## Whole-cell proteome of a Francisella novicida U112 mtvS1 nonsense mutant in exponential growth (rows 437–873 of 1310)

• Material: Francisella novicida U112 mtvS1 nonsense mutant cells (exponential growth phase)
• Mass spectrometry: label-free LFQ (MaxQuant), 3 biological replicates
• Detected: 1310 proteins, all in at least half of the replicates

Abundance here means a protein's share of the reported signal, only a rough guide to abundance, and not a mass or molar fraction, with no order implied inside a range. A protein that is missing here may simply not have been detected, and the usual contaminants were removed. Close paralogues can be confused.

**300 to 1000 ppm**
• FTN_0043 – Type VI secretion system contractile sheath large subunit
• FTN_0088 – Lactam utilization protein
• FTN_0134 – Carboxylesterase/phospholipase family protein
• FTN_0962 – 2-oxoadipate dioxygenase/decarboxylase
• FTN_1072 – Beta-lactamase
• FTN_1348 – Acetyltransferase
• hflB – ATP-dependent zinc metalloprotease FtsH
• ispG – 4-hydroxy-3-methylbut-2-en-1-yl diphosphate synthase (flavodoxin)
• mutS – DNA mismatch repair protein MutS
• purD – Multifunctional fusion protein
• secD – Protein translocase subunit SecD
• sufD – SufS activator complex, sufD subunit
• wbtQ – Aminotransferase

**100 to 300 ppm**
• ackA – Acetate kinase
• acs – acetate--CoA ligase
• add – adenosine deaminase
• alr – Alanine racemase
• ans – Asparaginase
• aroA – 3-phosphoshikimate 1-carboxyvinyltransferase
• aroB – 3-dehydroquinate synthase
• aroC – Chorismate synthase
• aroE – shikimate dehydrogenase (NADP(+))
• asd – aspartate-semialdehyde dehydrogenase
• atpE – ATP synthase subunit c
• bcp – thioredoxin-dependent peroxiredoxin
• cdd – Cytidine deaminase
• cfa – Cyclopropane fatty acid synthase, methyltransferase
• chiA – Chitinase, glycosyl hydrolase family 18
• cmk – Cytidylate kinase
• coq7 – 3-demethoxyubiquinol 3-hydroxylase
• cscK – fructokinase
• cspA – Cold shock protein, DNA-binding
• cysK – cysteine synthase
• def – Peptide deformylase
• deoC – deoxyribose-phosphate aldolase
• der – GTPase Der
• dfp – Coenzyme A biosynthesis bifunctional protein CoaBC
• dnaA – Chromosomal replication initiator protein DnaA
• dnaB – Replicative DNA helicase
• dnaJ – Chaperone protein DnaJ
• dnaX – DNA polymerase III subunit gamma/tau
• dtd – D-aminoacyl-tRNA deacylase
• dut – Deoxyuridine 5'-triphosphate nucleotidohydrolase
• dxr – 1-deoxy-D-xylulose 5-phosphate reductoisomerase
• dxs – 1-deoxy-D-xylulose-5-phosphate synthase
• engB – Probable GTP-binding protein EngB
• era – GTPase Era
• fabZ – 3-hydroxyacyl-[acyl-carrier-protein] dehydratase FabZ
• feoA – Fe2+ transport system protein A
• feoB – Ferrous iron transport protein B
• folA – Dihydrofolate reductase
• folD – Bifunctional protein FolD
• folE – GTP cyclohydrolase I
• FTN_0006 – Uncharacterized protein
• FTN_0032 – Uncharacterized protein
• FTN_0034 – Uncharacterized protein
• FTN_0039 – Uncharacterized protein
• FTN_0048 – Uncharacterized protein
• FTN_0071 – LPS fatty acid acyltransferase
• FTN_0081 – Uncharacterized protein
• FTN_0099 – Pyridoxal phosphate homeostasis protein
• FTN_0103 – Uncharacterized protein
• FTN_0104 – Phosphoheptose isomerase
• FTN_0117 – Ferredoxin
• FTN_0118 – Serine peptidase, S49 family
• FTN_0120 – Rhodanese-related sulfurtransferase
• FTN_0132 – Uncharacterized protein
• FTN_0137 – Uncharacterized protein
• FTN_0139 – Uncharacterized protein
• FTN_0150 – YggT family protein
• FTN_0158 – L-threonylcarbamoyladenylate synthase
• FTN_0169 – UPF0114 protein FTN_0169
• FTN_0180 – Dienelactone hydrolase family protein
• FTN_0182 – ATP-binding cassette (ABC) superfamily protein
• FTN_0185 – Outer membrane protein
• FTN_0204 – MoxR-like ATPase
• FTN_0222 – Uncharacterized protein
• FTN_0282 – Uncharacterized protein
• FTN_0312 – Drug:H+ antiporter-1 (DHA1) family protein
• FTN_0325 – Uncharacterized protein
• FTN_0326 – Uncharacterized protein
• FTN_0334 – Uncharacterized protein
• FTN_0339 – Arsenate reductase
• FTN_0343 – Aminotransferase
• FTN_0346 – OmpA family protein
• FTN_0388 – Uncharacterized protein
• FTN_0400 – Uncharacterized protein
• FTN_0426 – Uncharacterized protein
• FTN_0428 – Uncharacterized protein
• FTN_0436 – Lipolytic enzyme
• FTN_0439 – Uncharacterized protein
• FTN_0449 – Uncharacterized protein
• FTN_0465 – Sua5/YciO/YrdC family protein
• FTN_0477 – Uncharacterized protein
• FTN_0480 – Uncharacterized protein
• FTN_0544 – Uncharacterized protein
• FTN_0545 – Glycosyl transferase, group 2
• FTN_0546 – Dolichyl-phosphate-mannose-protein mannosyltransferase family protein
• FTN_0565 – Uncharacterized protein
• FTN_0573 – Uncharacterized protein
• FTN_0588 – Asparaginase
• FTN_0597 – Protein-disulfide isomerase
• FTN_0604 – AMP-binding protein
• FTN_0615 – Uncharacterized protein
• FTN_0632 – Deoxyguanosinetriphosphate triphosphohydrolase-like protein
• FTN_0634 – Oxidoreductase, short chain dehydrogenase/reductase family
• FTN_0635 – Serine-type D-Ala-D-Ala carboxypeptidase
• FTN_0639 – Endoribonuclease L-PSP
• FTN_0656 – Zn-dependent peptidase, M16 family
• FTN_0657 – Metallopeptidase, M16 family
• FTN_0677 – Uncharacterized protein
• FTN_0682 – UPF0434 protein FTN_0682
• FTN_0684 – HIT family protein
• FTN_0697 – chorismate mutase
• FTN_0698 – Glutathione peroxidase
• FTN_0704 – site-specific DNA-methyltransferase (adenine-specific)
• FTN_0740 – Uncharacterized protein
• FTN_0745 – Uncharacterized protein
• FTN_0752 – Core domain-containing protein
• FTN_0777 – Uncharacterized protein
• FTN_0786 – Uncharacterized protein
• FTN_0802 – Uncharacterized protein
• FTN_0807 – Short chain dehydrogenase
• FTN_0808 – Acetoacetate decarboxylase
• FTN_0818 – Lipase/esterase
• FTN_0819 – 2-amino-4-hydroxy-6-hydroxymethyldihydropteridine pyrophosphokinase
• FTN_0821 – AMP-binding enzyme
• FTN_0826 – Aldo/keto reductase family protein
• FTN_0828 – Uncharacterized protein
• FTN_0833 – UPF0145 protein FTN_0833
• FTN_0850 – Transcriptional regulator
• FTN_0900 – Uncharacterized protein
• FTN_0901 – Isomerase
• FTN_0910 – Sugar:cation symporter family protein
• FTN_0917 – Serine-type D-Ala-D-Ala carboxypeptidase
• FTN_0919 – Thioesterase
• FTN_0923 – Uncharacterized protein
• FTN_0925 – Uncharacterized protein
• FTN_0930 – Sulfotransferase domain-containing protein
• FTN_0965 – Metal-dependent exopeptidase
• FTN_0975 – Uncharacterized protein
• FTN_0976 – ThiF family protein
• FTN_0984 – ABC transporter, ATP-binding protein
• FTN_0998 – Potassium channel protein
• FTN_1001 – Thiol:disulfide interchange protein
• FTN_1018 – Aldolase/adducin class II family protein
• FTN_1053 – Uncharacterized protein
• FTN_1064 – PhoH-like protein
• FTN_1066 – Magnesium and cobalt efflux protein CorC
• FTN_1069 – Uncharacterized protein
• FTN_1073 – Endonuclease
• FTN_1075 – Purine nucleoside phosphorylase
• FTN_1080 – Phosphosugar binding protein
• FTN_1097 – Isochorismatase family protein
• FTN_1113 – Uncharacterized protein
• FTN_1119 – Uncharacterized protein
• FTN_1132 – FAD assembly factor SdhE
• FTN_1143 – D-lactate dehydrogenase (cytochrome)
• FTN_1148 – tRNA threonylcarbamoyladenosine biosynthesis protein TsaB
• FTN_1158 – Methyltransferase
• FTN_1163 – Oligoketide cyclase/lipid transport protein
• FTN_1167 – Uncharacterized protein
• FTN_1171 – DUF403 domain-containing protein
• FTN_1172 – Uncharacterized protein
• FTN_1178 – Short-chain dehydrogenase
• FTN_1199 – Uncharacterized protein
• FTN_1216 – Uncharacterized protein
• FTN_1229 – Cytokinin riboside 5-monophosphate phosphoribohydrolase
• FTN_1233 – Haloacid dehalogenase-like hydrolase
• FTN_1240 – BolA family protein
• FTN_1242 – DedA family protein
• FTN_1258 – Dual-action ribosomal maturation protein DarP
• FTN_1261 – Uncharacterized protein
• FTN_1267 – ATP-binding Cassette (ABC) superfamily protein
• FTN_1272 – Proton-dependent oligopeptide transporter (POT) family protein, di-or tripeptide:H+ symporter
• FTN_1273 – Long-chain-fatty-acid--CoA ligase
• FTN_1276 – Membrane fusion protein
• FTN_1282 – Transcriptional regulator, LysR family
• FTN_1311 – Type VI lipoprotein IgE-like C-terminal domain-containing protein
• FTN_1315 – Uncharacterized protein
• FTN_1317 – Uncharacterized protein
• FTN_1372 – Uncharacterized protein
• FTN_1383 – Carbon-nitrogen hydrolase
• FTN_1385 – Uncharacterized protein
• FTN_1398 – Acetyltransferase
• FTN_1405 – ATP-binding cassette (ABC) superfamily protein
• FTN_1408 – Mg-dependent DNase
• FTN_1435 – Arsenate reductase
• FTN_1438 – Bifunctional protein: 3-hydroxacyl-CoA dehydrogenase/acyl-CoA-binding protein
• FTN_1443 – Nicotinamide phosphoribosyltransferase
• FTN_1447 – Uncharacterized protein
• FTN_1449 – penicillin-binding protein activator LpoB
• FTN_1452 – Two-component response regulator
• FTN_1466 – Uncharacterized protein
• FTN_1468 – dITP/XTP pyrophosphatase
• FTN_1472 – ADP/GDP-polyphosphate phosphotransferase
• FTN_1476 – Cell division protein ZipA
• FTN_1491 – site-specific DNA-methyltransferase (adenine-specific)
• FTN_1517 – Uncharacterized protein
• FTN_1519 – Uncharacterized protein
• FTN_1522 – Subunit of DnaJ/DnaK/GrpE: chaperone with DnaK heat shock protein
• FTN_1526 – Dihydrolipoamide dehydrogenase
• FTN_1535 – Short chain dehydrogenase
• FTN_1547 – Ancillary SecYEG translocon subunit
• FTN_1557 – 2-oxoglutarate-dependent ethylene/succinate-forming enzyme
• FTN_1564 – Fatty acid desaturase
• FTN_1587 – Uncharacterized protein
• FTN_1609 – Membrane fusion protein
• FTN_1610 – RND efflux transporter, AcrB/AcrD/AcrF family
• FTN_1615 – Uncharacterized protein
• FTN_1624 – Uncharacterized protein
• FTN_1644 – Uncharacterized protein
• FTN_1684 – Pyridoxal-dependent decarboxylase
• FTN_1693 – ATP-binding cassette (ABC) superfamily protein
• FTN_1695 – Uncharacterized protein
• FTN_1696 – Uncharacterized protein
• FTN_1705 – Peptidase, U32 family
• FTN_1738 – Metal-dependent carboxypeptidase
• FTN_1741 – Uncharacterized protein
• FTN_1749 – Acyltransferase
• FTN_1750 – Acyltransferase
• FTN_1757 – D-isomer specific 2-hydroxyacid dehydrogenase
• FTN_1769 – Heat shock protein, HSP20 family
• ftsK – DNA translocase FtsK
• ftsY – Signal recognition particle receptor FtsY
• fur – Ferric uptake regulation protein
• gabD – Succinate semialdehyde dehydrogenase (NAD(P)+ dependent)
• galE – UDP-glucose 4-epimerase
• galK – Galactokinase
• galM – Aldose 1-epimerase
• galP2 – Galactose-proton symporter, major facilitator superfamily (MFS) transport protein
• galT – Galactose-1-phosphate uridylyltransferase
• galU – UTP--glucose-1-phosphate uridylyltransferase
• glgA – Glycogen synthase
• glgB – 1,4-alpha-glucan branching enzyme GlgB
• glgC – Glucose-1-phosphate adenylyltransferase
• glk – Glucose kinase (Glucokinase)
• glpF – Glycerol uptake facilitator protein
• glpQ – Glycerophosphoryl diester phosphodiesterase
• glsA – Glutaminase
• gltB – Glutamate synthase domain 2
• gmk – Guanylate kinase
• gpsA – Glycerol-3-phosphate dehydrogenase [NAD(P)+]
• grxC – Glutaredoxin like protein
• gshA – Glutamate--cysteine ligase
• gshB – Glutathione synthetase
• gtrB – Glycosyl transferase
• hdc – Pyridoxal-dependent decarboxylase
• hemA – Glutamyl-tRNA reductase
• hemB – Delta-aminolevulinic acid dehydratase
• hemC – Porphobilinogen deaminase
• hemF – Oxygen-dependent coproporphyrinogen-III oxidase
• hemH – Ferrochelatase
• hflC – Protein HflC
• hflK – Protein HflK
• hisS – Histidine--tRNA ligase
• hitA – Histidine triad (HIT) family protein
• hpt – Hypoxanthine phosphoribosyltransferase
• htpX – Zn-dependent protease with chaperone function
• iglD – Intracellular growth locus protein D
• ipdC – Indolepyruvate decarboxylase
• ispF – 2-C-methyl-D-erythritol 2,4-cyclodiphosphate synthase
• kdpB – Potassium-transporting ATPase ATP-binding subunit
• kdsB – 3-deoxy-manno-octulosonate cytidylyltransferase
• kdtA – 3-deoxy-D-manno-octulosonic acid transferase
• lepB – Signal peptidase I
• leuB – 3-isopropylmalate dehydrogenase
• lgt – Phosphatidylglycerol--prolipoprotein diacylglyceryl transferase
• ligA – DNA ligase
• lipB – Octanoyltransferase
• lolA – Outer-membrane lipoprotein carrier protein
• lptD – LPS-assembly protein LptD
• lptE – LPS-assembly lipoprotein LptE
• map – Methionine aminopeptidase
• metlQ – Methionine uptake transporter (MUT) family protein, membrane and periplasmic protein
• mnmA – tRNA-specific 2-thiouridylase MnmA
• mpl – UDP-N-acetylmuramate:L-alanyl-gamma-D-glutamyl-meso-diaminopimelate ligase
• msbA – Lipid exporter (LipidE) family protein
• mtn – adenosylhomocysteine nucleosidase
• murA – UDP-N-acetylglucosamine 1-carboxyvinyltransferase
• mutL – DNA mismatch repair protein MutL
• mutM – Formamidopyrimidine-DNA glycosylase
• nadC – nicotinate-nucleotide diphosphorylase (carboxylating)
• nadE – NH(3)-dependent NAD(+) synthetase
• nadK – NAD kinase
• nagA – N-acetylglucosamine-6-phosphate deacetylase
• ndh – NADH:ubiquinone reductase (non-electrogenic)
• nfnB – Dihydropteridine reductase
• nuoA – NADH-quinone oxidoreductase subunit A
• nuoJ – NADH-quinone oxidoreductase subunit J
• nusB – Transcription antitermination protein NusB
• obg – GTPase Obg
• oppD – Peptide/opine/nickel uptake transporter (PepT) family protein
• oppF – Peptide/opine/nickel uptake transporter (PepT) family protein
• orn – Oligoribonuclease
• oxyR – Oxidative stress transcriptional regulator
• panC – Pantothenate synthetase
• parA – Chromosome partition protein A, ATPase
• parC – DNA topoisomerase 4 subunit A
• parE – DNA topoisomerase 4 subunit B
• pckA – Phosphoenolpyruvate carboxykinase (ATP)
• pdpA – Uncharacterized protein
• pdpB – Uncharacterized protein
• pdxY – Pyridoxal kinase
• pepN – Aminopeptidase N
• pgm – phosphoglucomutase (alpha-D-glucose-1,6-bisphosphate-dependent)
• pheA – Prephenate dehydratase
• pilF – Type IV pili, pilus assembly protein
• pilQ – Type IV pili secretin component
• pilT – Type IV pili nucleotide-binding protein
• pip – Proline iminopeptidase
• polA – DNA polymerase I
• potF – Putrescine-binding periplasmic protein
• ppdK – Pyruvate, phosphate dikinase
• prfC – Peptide chain release factor 3
• psd – Phosphatidylserine decarboxylase proenzyme
• pssA – Phosphatidylserine synthase
• pta – Phosphate acetyltransferase
• purE – N5-carboxyaminoimidazole ribonucleotide mutase
• purF – Amidophosphoribosyltransferase
• purK – N5-carboxyaminoimidazole ribonucleotide synthase
• purT – Formate-dependent phosphoribosylglycinamide formyltransferase
• purU – Formyltetrahydrofolate deformylase
• pyrC – Dihydroorotase
• pyrE – Orotate phosphoribosyltransferase
• pyrF – Orotidine 5-phosphate decarboxylase
• pyrH – Uridylate kinase
• rbsK – Ribokinase
• rdgC – Recombination-associated protein RdgC
• ribAB – 3,4-dihydroxy-2-butanone 4-phosphate synthase
• ribF – Riboflavin biosynthesis protein
• ribH – 6,7-dimethyl-8-ribityllumazine synthase
• rimM – Ribosome maturation factor RimM
• rlmE – Ribosomal RNA large subunit methyltransferase E
• rlmL – Ribosomal RNA large subunit methyltransferase K/L
• rlmN – Dual-specificity RNA methyltransferase RlmN
• rnd – Ribonuclease D
• rnfB – Iron-sulfur cluster-binding protein
• rng – Ribonuclease G
• rnr – Ribonuclease R
• rpe – Ribulose-phosphate 3-epimerase
• rpiA – Ribose-5-phosphate isomerase A
• rsmG – Ribosomal RNA small subunit methyltransferase G
• rsmH – Ribosomal RNA small subunit methyltransferase H
• rsuA – Pseudouridine synthase
• ruvB – Holliday junction branch migration complex subunit RuvB
• sbcB – Exodeoxyribonuclease I
• sdaA – L-serine dehydratase
• secF – Protein-export membrane protein SecF
• secY – Protein translocase subunit SecY
• serA – D-3-phosphoglycerate dehydrogenase
• slt – Soluble lytic murein transglycosylase
• smpB – SsrA-binding protein
• sohB – Peptidase family S49 protein
• spoT – guanosine-3,5-bis(diphosphate) 3-diphosphatase
• sufE – Sulfur acceptor protein SufE
• sufS – Cysteine desulfurase
• tdh – L-threonine 3-dehydrogenase
• tgt – Queuine tRNA-ribosyltransferase
• thrA – Bifunctional aspartokinase/homoserine dehydrogenase
• thrB – Homoserine kinase
• thyA – Thymidylate synthase
• tolB – Tol-Pal system protein TolB
• tolC – Outer membrane efflux protein, tolC
• tolR – Tol-Pal system protein TolR
• trhO – tRNA uridine(34) hydroxylase
• trmB – tRNA (guanine-N(7)-)-methyltransferase
• trmL – tRNA (cytidine(34)-2-O)-methyltransferase
• trpA – Tryptophan synthase alpha chain
• trpS – tryptophan--tRNA ligase
• ttcA1 – tRNA-cytidine(32) 2-sulfurtransferase 1
• ttcA2 – tRNA-cytidine(32) 2-sulfurtransferase 2
• ubiC – Chorismate pyruvate lyase
• ubiE – Ubiquinone/menaquinone biosynthesis C-methyltransferase UbiE
• ubiK – Ubiquinone biosynthesis accessory factor UbiK
• udk – Uridine kinase
• upp – Uracil phosphoribosyltransferase
• uvrA – UvrABC system protein A
• uvrB – UvrABC system protein B
• wbtP – Galactosyl transferase
• yhbG – Lipopolysaccharide export system ATP-binding protein LptB
• yhbY – RNA-binding protein
• yjfH – tRNA/rRNA methyltransferase
• yjjK – ATP-binding protein Uup
• yrbI – 3-deoxy-D-manno-octulosonate 8-phosphate phosphatase KdsC

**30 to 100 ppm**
• apaH – bis(5-nucleosyl)-tetraphosphatase (symmetrical)
• coaD – Phosphopantetheine adenylyltransferase
• cysD – Sulfate adenylyltransferase subunit 2
• cysN – Sulfate adenylyltransferase subunit 1
• dnaG – DNA primase
• folB – Dihydroneopterin aldolase
• FTN_0047 – Uncharacterized protein
• FTN_0089 – Allophanate hydrolase subunit 2
• FTN_0201 – Uncharacterized protein
• FTN_0225 – Uncharacterized protein
• FTN_0404 – peptide-methionine (R)-S-oxide reductase
• FTN_0424 – UPF0102 protein FTN_0424
• FTN_0620 – Major facilitator superfamily (MFS) transport protein
• FTN_0795 – Transcriptional regulator
• FTN_0892 – Short chain dehydrogenase
• FTN_1015 – Isochorismatase family protein
• FTN_1022 – Uncharacterized protein
• FTN_1061 – Acid phosphatase, HAD superfamily protein
• FTN_1081 – Dicarboxylate/amino acid:cation (Na+ or H+) symporter
• FTN_1150 – Ribosome biogenesis GTPase A
• FTN_1152 – site-specific DNA-methyltransferase (adenine-specific)
• FTN_1211 – Haloacid dehalogenase-like hydrolase
• FTN_1255 – Glycosyl transferase, family 8
• FTN_1316 – Type IV / VI secretion system DotU domain-containing protein
• FTN_1334 – Large ribosomal RNA subunit accumulation protein YceD
• FTN_1386 – Uncharacterized protein
• FTN_1399 – Uncharacterized protein
• FTN_1458 – DUF3833 domain-containing protein
• FTN_1627 – Uncharacterized protein
• FTN_1692 – Membrane fusion protein
• FTN_1764 – Uncharacterized protein
• hflX – GTPase HflX
• ispA – Geranyltranstransferase
• ispB – Octaprenyl diphosphate synthase
• kdpC – Potassium-transporting ATPase KdpC subunit
• kpsF – Arabinose 5-phosphate isomerase
• lolD – Lipoprotein-releasing system ATP-binding protein LolD
• lplA – Lipoate-protein ligase A
• miaE – tRNA-(Ms(2)io(6)a)-hydroxylase
• mnmE – tRNA modification GTPase MnmE
• murD – UDP-N-acetylmuramoylalanine--D-glutamate ligase
• pdpD – Uncharacterized protein
• pilV – Type IV pili, pilus assembly protein
• proC – Pyrroline-5-carboxylate reductase
• recR – Recombination protein RecR
• tmk – Thymidylate kinase
• trkA – Trk system potassium uptake protein TrkA
• trpE – Anthranilate synthase component 1
• trpG – Anthranilate synthase component II
• tsaD – tRNA N6-adenosine threonylcarbamoyltransferase
• wrbA – Trp repressor binding protein
• ybeY – Endoribonuclease YbeY